# Mus musculus Upp2, Uridine phosphorylase 2

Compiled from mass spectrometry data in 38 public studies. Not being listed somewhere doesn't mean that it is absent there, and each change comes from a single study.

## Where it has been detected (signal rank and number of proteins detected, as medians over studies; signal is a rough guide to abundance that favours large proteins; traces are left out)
liver  rank 2700 of 5700 (34 studies, middle half 2100 to 3400)
hepatocytes  rank 4600 of 7700 (2 studies, 4000 to 5100)

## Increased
4 weeks vs 1 week of age [liver of C57BL/6J mice]: quantified only in 4 weeks (n=10)
hepatocyte Tsc1 knockout vs wild type [livers of adult female mice after 24 h fasting]: 1.4× (n=4)
hepatocyte Tsc1 knockout with RagA GTP vs wild type [livers of adult female mice after 24 h fasting]: 2.1× (n=4)
cold (5 °C) vs thermoneutral (30 °C), 3 weeks [liver of male C57BL/6J mice]: 2.2× (n=8)
treadmill exercise training vs sedentary, both on a high-fat diet [liver of mice]: 2.3× (n=8)

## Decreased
Lrrc58 siRNA B vs scramble siRNA [primary hepatocytes isolated from mouse liver, cultured]: 1.9× (n=5)
CDAHFD vs regular chow [liver of mice]: 2.3× (n=6)
CCl4 vs olive oil control [liver of male C57BL/6 mice]: 1.4× (n=3)
HPRT1 DsiRNA lipid nanoparticles vs no lipid nanoparticles, LDLR knockout [liver of mice]: 3.2× (n=3)
with gut microbiota vs germ-free, both fed high oleic safflower oil diet [liver of mice]: 1.9× (n=5)
high-fat diet vs normal chow diet [liver of mice]: 1.5× (n=8)

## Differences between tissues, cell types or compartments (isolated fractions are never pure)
Lgr5-high cells vs Lgr5-low cells [Mus musculus]: 3× lower (n=12)
lung vs liver, ZT10 [Mus musculus nuclear extract]: 4.8× lower (n=3)